**Candida albicans Putative amidotransferase (orf19.14161)**

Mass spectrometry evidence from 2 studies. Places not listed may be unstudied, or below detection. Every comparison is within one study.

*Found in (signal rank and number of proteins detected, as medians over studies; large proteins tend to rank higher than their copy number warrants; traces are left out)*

cultured cells: rank 920 of 3300 (1 study)
bone marrow-derived macrophages (Mus musculus with Candida albicans): rank 5800 of 9300 (1 study)

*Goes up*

YNB-NAG vs YNB minimal medium [Candida albicans SC5314 cells]: 2.1x (n=4)